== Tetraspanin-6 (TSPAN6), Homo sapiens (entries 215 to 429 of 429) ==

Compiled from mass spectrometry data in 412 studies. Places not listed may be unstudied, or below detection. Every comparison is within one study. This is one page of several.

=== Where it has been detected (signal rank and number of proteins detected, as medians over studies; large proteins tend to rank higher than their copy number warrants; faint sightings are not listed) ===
- RD cells  rank 4900 of 7700 (2 studies, 2600 to 7200)
- SNU-423 cells  rank 4600 of 6600 (1 study)
- LM2 cells  rank 4900 of 7400 (1 study)
- BT-20 cells  rank 5200 of 8100 (1 study)
- SUM159PT cells  rank 5000 of 7200 (1 study)
- HaCaT cells  rank 5400 of 8400 (1 study)
- 1321N1 cells  rank 7500 of 11000 (1 study)

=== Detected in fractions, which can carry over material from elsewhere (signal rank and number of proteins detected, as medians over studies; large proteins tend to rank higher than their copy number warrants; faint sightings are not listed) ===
- A549 cells, late endosomes (Homo sapiens with Influenza A virus)  rank 130 of 7200 (1 study)
- HEK293T cells, extracellular vesicles  rank 100 of 2300 (4 studies, 47 to 220)
- ARPE-19 cells, late endosomes  rank 110 of 2400 (1 study)
- OMM2.5 cells, extracellular vesicles  rank 98 of 1600 (1 study)
- ARPE-19 cells, extracellular vesicles  rank 200 of 1700 (1 study)
- T128 cells, cell surface  rank 300 of 2800 (1 study)
- LAPC-4 cells, extracellular vesicles  rank 430 of 5600 (1 study)
- Expi293F cells, extracellular vesicles  rank 310 of 2900 (1 study)
- HEK293T cells, lysosomes  rank 310 of 2700 (1 study)
- iPSC-derived astrocytes, extracellular vesicles  rank 310 of 2700 (1 study)
- H1299 cells, extracellular vesicles  rank 160 of 640 (1 study)
- A549 cells, early endosomes (Homo sapiens with Influenza A virus)  rank 560 of 7400 (1 study)
- brain microvascular endothelial cells, extracellular vesicles  rank 270 of 1500 (1 study)
- PC-3 cells, extracellular vesicles  rank 200 of 830 (2 studies, 190 to 220)
- SH-SY5Y cells, plasma membrane  rank 500 of 4600 (1 study)
- vascular smooth muscle cells, extracellular vesicles  rank 460 of 3900 (1 study)
- MIHA cells, extracellular vesicles  rank 310 of 1800 (1 study)
- HIPEC cells, extracellular vesicles  rank 360 of 2200 (1 study)
- HEK293T cells, culture medium  rank 310 of 1600 (1 study)
- MCF7 cells, extracellular vesicles  rank 260 of 940 (1 study)
- Caco-2 cells, extracellular vesicles  rank 360 of 1700 (1 study)
- umbilical vein endothelial cells, mitochondria  rank 470 of 2900 (1 study)
- HCT116 cells, extracellular vesicles  rank 310 of 1200 (2 studies, 160 to 460)
- ARPE-19 cells, early endosomes  rank 460 of 2600 (1 study)
- brain microvascular endothelial cells, extracellular vesicles (Homo sapiens with Escherichia coli)  rank 320 of 1200 (1 study)
- HCT116 cells, membranes  rank 560 of 3800 (1 study)
- HEK293F cells, microsomes  rank 550 of 3500 (1 study)
- NLF cells, plasma membrane  rank 620 of 4300 (1 study)
- amniotic fluid, extracellular vesicles  rank 550 of 3400 (2 studies, 360 to 730)
- SH-SY5Y cells, cell surface  rank 460 of 2300 (1 study)
- cardiac progenitor cells, extracellular vesicles  rank 310 of 1100 (1 study)
- saliva, extracellular vesicles  rank 330 of 1100 (1 study)
- neuroblastoma xenograft, plasma membrane  rank 660 of 4400 (1 study)
- virions (Zaire ebolavirus with Homo sapiens)  rank 610 of 3300 (1 study)
- umbilical vein endothelial cells, mitochondria (Homo sapiens with Acinetobacter baumannii)  rank 540 of 2600 (1 study)
- seminal plasma, extracellular vesicles  rank 530 of 2200 (1 study)
- HIPEC cells, extracellular vesicles (Homo sapiens with Human betaherpesvirus 5)  rank 540 of 2300 (1 study)
- HEK293T cells, mitochondria  rank 600 of 2800 (2 studies, 400 to 800)
- LoVo cells, extracellular vesicles  rank 500 of 2000 (1 study)
- AGS cells, extracellular vesicles  rank 430 of 1400 (1 study)
- U2OS cells, mitochondrial membranes  rank 700 of 3600 (1 study)
- urine, extracellular vesicles  rank 510 of 1700 (1 study)
- COLO 205 cells, extracellular vesicles  rank 590 of 2100 (1 study)
- IMR-5 cells, plasma membrane  rank 920 of 4500 (1 study)
- NGP cells, plasma membrane  rank 1200 of 5500 (1 study)
- ASC52telo cells, extracellular vesicles  rank 990 of 3700 (1 study)
- U2OS cells, mitochondria-enriched membranes  rank 1000 of 3900 (1 study)
- kidney organoids, cellular fraction  rank 1100 of 4100 (1 study)
- IMR-90 cells, soluble fraction  rank 1500 of 7100 (1 study)
- SW480 cells, culture medium  rank 1300 of 5100 (1 study)
- HEK293F cells, cytoplasm  rank 1500 of 5700 (1 study)
- NB-EBC1 cells, plasma membrane  rank 1400 of 5000 (1 study)
- Huh7 cells, cytoplasm  rank 1700 of 5700 (1 study)
- engineered vascular tissue, soluble extract  rank 2100 of 8100 (1 study)

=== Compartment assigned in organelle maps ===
- Golgi apparatus, including endosome and lysosome  HCC827 cells, MCF7 cells, NCI-H322 cells, U251 cells
- endoplasmic reticulum  MRC-5 cells, fibroblasts
- plasma membrane  HEK293 cells, A549 cells

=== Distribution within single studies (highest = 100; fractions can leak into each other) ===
- biliary tract cancer cell lines 100, thyroid cancer cells 85, pleura cancer cell lines 77, ovary cancer cell lines 76, down to haematopoietic and lymphoid cancer cell lines 11
- hCMEC/D3 cells plasma membrane 100, HBMEC/ciB cells plasma membrane 61, hCMEC/D3 cells crude membranes 57, HBMEC/ciB cells crude membranes 33
- HCC1187 cells 100, HCC70 cells 73, HCC1954 cells 70, HCC1937 cells 65, down to SK-BR-3 cells 35
- HCC1143 cells 100, CAL-51 cells 80, HCC38 cells 48, SUM149PT cells 47, down to MDA-MB-157 cells 18
- embryonic stem cells 100, embryoid bodies 83, foreskin fibroblasts 49
- SK-MEL-3 cells 100, SK-MEL-1 cells 80, G-361 cells 61, SH-4 cells 30, down to RPMI-7951 cells 17
- PF-382 cells 100, COG-LL-332h cells 68, COG-LL-317 cells 54, CCRF-SB cells 26, down to RCH-ACV cells 2
- Caco-2 cells membranes 100, PNT2 cells membranes 64
- LPS141 cells 100, A431 cells 94, NCI-H1975 cells 90, SK-MEL-2 cells 69, down to NCI-H2030 cells 12
- HPAC cells 100, AsPC-1 cells 27, SW1990 cells 26, Panc 10.05 cells 23, down to PANC-1 cells 16
- fractions of MDA-MB-231 cells: small extracellular vesicles 100, motile vesicles 37, blebbisomes 28, large extracellular vesicles 25

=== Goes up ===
- human 1BR3-hTERT immortalized fibroblasts; 6 Gy irradiation (48 h) vs untreated, in PBRM1 knockout cells: 1.8x (n=2)
- human A549 lung carcinoma cells; cisplatin vs dimethylformamide vehicle: 2x (n=5)
- human A673 Ewing sarcoma cells; 3D culture vs 2D adherent culture, control shGFP cells: 1.4x (n=3)
- extracellular vesicles isolated from human amniotic fluid; term vs second trimester gestation: 2.4x (n=6)
- human ASC/TERT1 adipose-derived mesenchymal stem cells carrying an empty vector; osteogenic induction for 14 days vs growth medium (day 0), mock control cells: 1.7x (n=3)
- primary human brain astrocytes cultured from healthy cortical tissue; HIV-1 and SARS-CoV-2 co-infection vs mock: 1.4x (n=3)
- primary human brain microvascular endothelial cells expanded in culture; 100 µM paraquat (24 h) vs untreated: 2.1x (n=3)
- primary human coronary artery endothelial cells cultured for 7 days; 1% O2 vs 20% O2 for 7 days: 4.8x (n=5)
- 10-week cortical organoids differentiated from human induced pluripotent stem cells vs human induced pluripotent stem cells (UCLiOO017-A-1 line); cortical organoids (IDMA medium) vs undifferentiated iPSCs: quantified only in IDMA organoid (n=3)
- 10-week cortical organoids differentiated from human induced pluripotent stem cells vs human induced pluripotent stem cells (UCLiOO017-A-1 line); cortical organoids (BrainPhys medium) vs undifferentiated iPSCs: quantified only in BrainPhys organoid (n=3)
- cultured human cells (FamB set); Torin plus ATR inhibitor vs Torin alone: 1.5x (n=4)
- cultured human cells; FBL knockdown vs scrambled control, 48 h: 1.5x (n=3)
- cultured human cells; FBL knockdown vs scrambled control, 96 h: 1.6x (n=3)
- human neural stem cells differentiated in culture for 14 days vs human neural stem cells in culture; 14 days of differentiation (PBS) vs undifferentiated: 1.9x (n=3)
- patient-derived GNS166 glioma stem cells cultured as adherent neural stem cell cultures; 5 µM FRB44 vs untreated: 1.7x (n=4)
- human HCC827 lung adenocarcinoma cells; gefitinib-resistant HCC827/GR vs parental HCC827: 2.4x (n=3)
- human HEK293 cells; AOX expression in COX6B1 knockout vs COX6B1 knockout: 2.7x (n=3)
- human HEK293T cells; cysteine-free medium vs complete medium (24 h): 1.7x (n=4)
- human HEK293T cells; MG132 vs DMSO in complete medium: 2x (n=4)
- human HEK293T cells; MG132 vs DMSO in cysteine-free medium: 2.8x (n=4)
- H9 human embryonic stem cells differentiating into induced neurons by NGN2 induction; day 1 vs day 0 of neuronal differentiation: 1.4x (n=2)
- H9 human embryonic stem cells differentiating into induced neurons by NGN2 induction; day 2 vs day 0 of neuronal differentiation: 1.3x (n=2)
- human Ff-I01 iPSCs differentiated into hepatocyte-like cells in 2D culture; day 11 of differentiation vs day 0 iPSCs: 1.9x (n=3)
- human Ff-I01 iPSCs differentiated into hepatocyte-like cells in 2D culture; day 13 of differentiation vs day 0 iPSCs: 2.5x (n=3)
- human Ff-I01 iPSCs differentiated into hepatocyte-like cells in 2D culture; day 17 of differentiation vs day 0 iPSCs: 2.6x (n=2)
- human Ff-I01 iPSCs differentiated into hepatocyte-like cells in 2D culture; day 21 of differentiation vs day 0 iPSCs: 4.5x (n=3)
- lysosomes isolated by Lyso-IP from human K562 CRISPRi cells (total lysosomal extract); MYLIP knockdown vs non-targeting control: 1.5x (n=3)
- immortalized human KM155C25 skeletal muscle satellite cells; differentiation day 1 (24 h) vs proliferating myoblasts (day -1): 1.6x (n=3)
- RIPA-soluble protein fraction of human liver tissue; severe alcohol-related hepatitis vs alcohol-related cirrhosis: 1.6x (n=12)
- human LM3 hepatocellular carcinoma cells; MALAT1 knockdown vs negative control: 2x (n=3)
- human LNCaP prostate cancer cells vs human RWPE-1 benign prostate epithelial cells; LNCaP prostate cancer cells vs benign RWPE-1 cells, both in MEM: quantified only in LNCaP (n=3)
- human MDA-MB-231 breast cancer cells; palbociclib (7 days) vs DMSO, in serum-containing medium: 1.7x (n=2)
- human MDA-MB-231 breast cancer cells; palbociclib (7 days) vs DMSO, serum-free medium for the last 24 h: 1.5x (n=3)
- human MHH-ES-1 Ewing sarcoma cells with doxycycline-inducible EWSR1-FLI1 shRNA; doxycycline-induced EWSR1-FLI1 knockdown vs untreated: 2.3x (n=3)
- human NCI-H1944 lung adenocarcinoma cells; IFN-γ (48 h) vs no IFN-γ, both with negative control siRNA: 2.1x (n=3)
- 3D neural stem cell spheroids derived from human SBAD2 iPSCs by neural induction vs human SBAD2 induced pluripotent stem cells; day 21 neural stem cells vs day 0 iPSCs: quantified only in D21 control (n=5)
- human OMM2.5 uveal melanoma cells expressing Cas9 with a doxycycline-inducible CDS2 sgRNA; doxycycline-induced CDS2 knockout vs DMSO vehicle: 1.3x (n=3)
- human PANC-1 pancreatic cancer cells; RMC-7977 (168 h) vs DMSO: 3x (n=3)
- pancreatic cells differentiated in vitro from human embryonic stem cell line HUES8; day 59 duct-like organoids vs day 13 pancreatic progenitors: 1.7x (n=3)
- human PC3 prostate cancer cells vs human RWPE-1 benign prostate epithelial cells; PC3 prostate cancer cells vs benign RWPE-1 cells, both in MEM: quantified only in PC3 (n=3)
- human POE Ewing sarcoma cells with doxycycline-inducible EWSR1-FLI1 shRNA; doxycycline-induced EWSR1-FLI1 knockdown vs untreated: 1.6x (n=3)
- human ReNcell neural stem cells differentiated into neurons; day 8 vs day 0 of neuronal induction, 2D culture: 2x (n=2)
- human ReNcell neural stem cells differentiated into neurons; day 18 vs day 0 of neuronal induction, 2D culture: 1.6x (n=2)
- human ReNcell neural stem cells differentiated into neurons; day 8 vs day 0 of neuronal induction, 3D culture: 2.1x (n=2)
- in vitro differentiated human SGBS adipocytes; 10 µM TBBPS vs DMSO (4 days): 1.8x (n=4)
- in vitro differentiated human SGBS adipocytes; 10 µM TBBPS vs DMSO (8 days): 1.5x (n=4)
- human SH-SY5Y neuroblastoma cells; heterozygous USP7 knockout vs wild type, undifferentiated: 2.8x (n=3)
- human SH-SY5Y neuroblastoma cells; differentiation for 10 days vs undifferentiated, wild type: 1.9x (n=3)
- human T-5H-FC#1 myxoid liposarcoma model cells transduced with lentiviral shRNA, grown as adherent monolayer cultures; GPX1 shRNA knockdown vs non-targeting control shRNA: 2x (n=3)
- human naive pluripotent stem cells differentiated in 2D culture toward trophectoderm; 2% DMSO vs N2B27 medium without DMSO: 1.9x
- human WI-38 fibroblast cells; aging vs control: 1.9x

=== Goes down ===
- human A549-ACE2 cells; SARS-CoV-2 infection (24 h) vs uninfected: 1.3x (n=2)
- differentiated polarized monolayers of human ARPE-19 cells; LPS (24 h) vs untreated: 1.7x (n=3)
- human C3A hepatocellular carcinoma cells; 3D culture vs 2D culture: 2.1x (n=3)
- human Calu-3 cells; SARS-CoV-2 infection (24 h) vs mock: 1.7x (n=3)
- human Calu-3 lung adenocarcinoma cells; ancestral SARS-CoV-2 (3 days) vs UV-inactivated ancestral virus: 1.4x (n=3)
- human Calu-3 lung adenocarcinoma cells; ancestral SARS-CoV-2 (7 days) vs UV-inactivated ancestral virus: 1.3x (n=3)
- human cerebral organoids derived from stem cells; day 43 vs day 0 of differentiation: 1.4x (n=4)
- human HCT116 cells with auxin-inducible degron-tagged UPF1; auxin-induced UPF1 depletion (24 h) vs DMSO: 1.6x (n=4)
- human HEK293 cells; FLAG-UPF3A overexpression vs wild type: quantified only in wild type (n=4)
- human HEK293 cells; BI03058451 (1 µM, 24 h) vs DMSO: 1.7x (n=3)
- human HEK293 cells; cycloheximide (100 µg/ml, 24 h) vs DMSO: 1.7x (n=3)
- human HEK293 cells; CC-885 (1 µM, 24 h) vs DMSO: 1.7x (n=3)
- human HEK293 cells; COX6B1 knockout vs wild type: 3.3x (n=3)
- human HEK293 cells; ATP5F1B knockout vs wild type: 1.8x (n=3)
- human HEK293 cells; SDHA knockout vs control: 1.7x (n=3)
- extracellular vesicles from human HEK-293T cells; TSPAN2 overexpression vs CD63 overexpression: 3.2x (n=3)
- mitochondria isolated from human HEK293T cells; CRISTA (SMIM26) knockout vs scramble control: 1.9x (n=4)
- human HEK293T cells; DMAC1 knockout vs wild type: 2.1x (n=3)
- human HEK293T cells; NDUFA8 knockout vs wild type: 2x (n=3)
- human HEK293T cells; TIMMDC1 knockout vs wild type: 2.1x (n=3)
- lysosomes purified from human HEK293T cells; LYSET knockout vs wild type: 2.1x (n=3)
- human HMC3 microglial cells; Torin2 (24 h) vs DMSO: 1.5x (n=3)
- induced hepatocytes differentiated from human iPSCs in culture vs human induced pluripotent stem cells; induced hepatocytes vs iPSCs, both control: 1.8x (n=5)
- H9 human embryonic stem cells differentiating into induced neurons by NGN2 induction; day 4 vs day 0 of neuronal differentiation: 1.3x (n=2)
- H9 human embryonic stem cells differentiating into induced neurons by NGN2 induction; day 8 vs day 0 of neuronal differentiation: 2.2x (n=2)
- H9 human embryonic stem cells differentiating into induced neurons by NGN2 induction; day 10 vs day 0 of neuronal differentiation: 2.2x (n=2)
- H9 human embryonic stem cells differentiating into induced neurons by NGN2 induction; day 12 vs day 0 of neuronal differentiation: 2.5x (n=2)
- human iPSC-derived NGN2-induced glial-free excitatory neurons (igNeurons) differentiated from iPSCs; day 40 neurons vs undifferentiated iPSCs: 3.1x (n=3)
- small extracellular vesicles from the supernatant of human iPSC-derived astrocytes; TNFα and IL-1β stimulation (14 days) vs unstimulated: 2.1x (n=5)
- human iPSC-derived cardiomyocytes; day 60 vs day 5 of maturation, cTnC D65A mutant: 16x (n=3)
- human induced pluripotent stem cells differentiated into keratinocytes in culture; passage 0 vs day 17 of differentiation: 3x (n=5)
- human Ff-I01 iPSCs differentiated into hepatocyte-like cells in 2D culture; day 4 of differentiation vs day 0 iPSCs: 2.3x (n=2)
- human jejunal enteroids derived from adult stem cells; apical-out suspension culture vs Matrigel culture, both in differentiation medium for 6 days: 7.7x (n=4)
- human K029A melanoma cells; chronic BRAF-inhibitor resistant vs parental, both DMSO-treated: 1.4x (n=3)
- kidney organoids differentiated from human induced pluripotent stem cells; day 34 vs day 22 of differentiation: 1.8x (n=3)
- membrane proteins from human lung adenocarcinoma cell lines; CL1-5 cell line vs CL1-0 cell line: 1.8x (n=3)
- early-stage non-small cell lung cancer tumours; large cell carcinoma vs adenocarcinoma: 1.4x (n=22)
- human MCF7 breast cancer cells; tamoxifen-resistant (TAMR) vs parental, both serum-starved and unstimulated: 2x (n=3)
- human MCF7 breast cancer cells; tamoxifen-resistant (TAMR) cells with 4-hydroxytamoxifen vs parental cells in normal medium: 1.8x (n=3)
- serum-free culture medium of human MDA-MB-231 breast cancer cells; palbociclib (7 days) vs DMSO: 1.3x (n=3)
- human MDA-MB-231 breast cancer cells; Melbourne Medium vs conventional DMEM, both in 2D culture: 3.4x (n=4)
- human MKL-1 Merkel cell carcinoma cells; TA shRNA knockdown vs wild type (10 days): 2.4x (n=3)
- primary human myotubes differentiated in culture from skeletal muscle myoblasts in serum-free medium; IGF1 supplementation vs none, day 8 of differentiation: 2x (n=4)
- primary human myotubes differentiated in culture from skeletal muscle myoblasts in serum-free medium; IGF1 supplementation vs none, day 10 of differentiation: 2x (n=4)
- primary human myotubes differentiated in culture from skeletal muscle myoblasts in serum-free medium; day 10 vs day 1 of differentiation, with IGF1: 1.7x (n=4)
- human OE33 oesophageal adenocarcinoma cells; radioresistant OE33R vs parental radiosensitive OE33P: 2.3x (n=4)
- human PSN1 pancreatic cancer cells; JNJ-64619178 plus indisulam (96 h) vs DMSO: 2.3x (n=8)
- human RD embryonal rhabdomyosarcoma cells; STAU1 knockdown vs control: 1.7x (n=3)
- human induced pluripotent stem cell-derived retinal pigment epithelium monolayers; 12 h after enzymatic dissociation vs undissociated monolayer: 1.6x (n=3)
- human induced pluripotent stem cell-derived retinal pigment epithelium monolayers; 48 h after enzymatic dissociation vs undissociated monolayer: 2.1x (n=3)
- human SH-SY5Y neuroblastoma cells; retinoic acid then retinoic acid plus TPA in 3% FBS for 6 days vs undifferentiated: 1.8x (n=3)
- human pluripotent stem cells differentiating into cerebral organoids; 4 days vs 0 min of differentiation: 1.4x (n=4)
- human pluripotent stem cells differentiating into cerebral organoids; 8 days vs 0 min of differentiation: 1.4x (n=4)
- human U251 glioblastoma cells under continuous temozolomide treatment; temozolomide for 6 days vs untreated: 1.8x (n=5)
- human U-2 OS osteosarcoma cells; CPSF6 knockdown vs non-silencing control, both at 39 °C: 1.5x (n=4)
- human UM-Chor1 chordoma cells expressing Cas9; TBXT-inhibiting DARPin D4 vs control DARPin E3_5, both with non-targeting sgRNA: 3.2x (n=3)
- human UM-Chor1 chordoma cells expressing Cas9; TBXT-inhibiting DARPin D4 vs control DARPin E3_5, both with IGFBP3 knockout: 2.9x (n=3)

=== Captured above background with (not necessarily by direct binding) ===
- lysosome immunoprecipitations from human 293T cells expressing tagged TMEM192; TMEM192-3xHA vs TMEM192-2xFLAG IP, in parental cells: 130x (n=4)
- lysosome immunoprecipitations from human 293T cells expressing tagged TMEM192; TMEM192-3xHA vs TMEM192-2xFLAG IP, in TECPR2 mutant cells: 160x (n=4)
- probe-labelled, click-enriched proteins from human HEK293T cells overexpressing ZDHHC20; ZDHHC20(Y181G) vs wild-type ZDHHC20, both labelled with 18-Bz probe: 3.8x (n=4)
- NeutrAvidin pull-downs of clicked lipid-probe-labelled proteins from human HEK293T cells; YnPal probe vs palmitic acid control: quantified only in YnPal wild type (n=2)
- acyl-biotin exchange pull-downs from human HEK293T cells; with hydroxylamine vs without hydroxylamine: 12x (n=2)
- click chemistry streptavidin pull-downs (hydroxylamine eluted) from human HEK293T cells; alk-16 labelling vs DMSO, both hydroxylamine eluted: quantified only in alk-16 (n=3)
- anti-myc pull-downs from human HEK293T cells; EMC1-myc (Bpa variants) pull-down vs empty vector control: 2.7x (n=4)
- anti-GFP pull-downs from human MCF-7 cells overexpressing GFP-tagged proteins vs anti-GFP pull-downs from human MCF-7 cells overexpressing GFP; GFP-TSPN6 pull-down vs GFP alone: 35000x (n=4)

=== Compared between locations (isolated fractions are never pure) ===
- Homo sapiens; embryonal carcinoma cells vs foreskin fibroblasts: quantified only in Fibroblasts (n=3)
- Homo sapiens A549 cells; late vs early endosomes, infected without amphotericin B: 5.7x higher (n=3)
- Homo sapiens culture medium; CAF secretome vs colorectal cancer cell secretome: 2.1x higher (n=9)
- Homo sapiens cardiac progenitor cells extracellular vesicles; P2 subpopulation vs unfractionated bulk sEVs: 1.9x higher (n=4)
- small extracellular vesicles from human cardiac progenitor cell cultures, SEC-separated; P1 vs P2 subpopulation: 2.9x lower (n=4)
- small extracellular vesicles from human cardiac progenitor cell cultures, SEC-separated; P3 vs P2 subpopulation: 2x lower (n=4)
- cortical brain tissue of healthy adult humans; isolated cerebral vessels vs bulk cortical tissue: 3.6x higher (n=4)
- conditioned medium of human DiFi colorectal cancer cells; exomeres vs extracellular vesicle pellet, 2D culture: 2.6x lower (n=3)
- conditioned medium of human DiFi colorectal cancer cells; supermeres vs extracellular vesicle pellet, 2D culture: quantified only in EV pellet 2D (n=3)
- conditioned medium of human DiFi colorectal cancer cells; supermeres vs extracellular vesicle pellet, 3D culture: quantified only in EV pellet 3D (n=3)
- conditioned medium of human DiFi colorectal cancer cells grown in a 3D hollow-fiber bioreactor; non-vesicular fraction vs small EVs: 9.5x lower (n=4)
- Homo sapiens; embryonic stem cells vs foreskin fibroblasts: quantified only in Fibroblasts (n=3)
- Homo sapiens; foreskin fibroblasts vs HS980 embryonic stem cells: 2x lower (n=3)
- Homo sapiens HBMEC/ciB cells; plasma membrane vs crude membrane in HBMEC/ciB cells: 1.8x higher (n=3)
- Homo sapiens plasma membrane; HBMEC/ciB vs hCMEC/D3 plasma membrane: 1.6x lower (n=3)
- Homo sapiens hCMEC/D3 cells; plasma membrane vs crude membrane in hCMEC/D3 cells: 1.7x higher (n=3)
- Homo sapiens HEK293F cells; nuclear fraction vs cytoplasmic fraction: quantified only in cytoplasm input (n=4)
- Homo sapiens; HepG2 cells vs PH5CH hepatocytes: 1.8x higher (n=3)
- extracellular vesicles from human MDA-MB-231 breast cancer cells; MoVes vs small EVs: 2.5x lower (n=3)
- serum-free conditioned medium of human MRC5 lung fibroblasts; extracellular vesicle fraction vs soluble factor fraction: 30x higher (n=5)
- Homo sapiens; hSYN1::dTomato+ neurons vs SOX2::EGFP+ progenitors at day 60: 1.8x lower (n=3)
- Homo sapiens; hSYN1::dTomato+ neurons vs SOX2::EGFP+ progenitors at day 90: 2x lower (n=3)
- Homo sapiens; hSYN1::dTomato+ neurons vs SOX2::EGFP+ progenitors at day 120: 1.3x lower (n=3)

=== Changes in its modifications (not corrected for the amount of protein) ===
- Y242 phosphotyrosine (O43657): orthotopic xenograft tumours of human HPAF-II pancreatic cancer cells in NSG mice; ETC-159 (56 h) vs vehicle: 1.5x higher (n=5)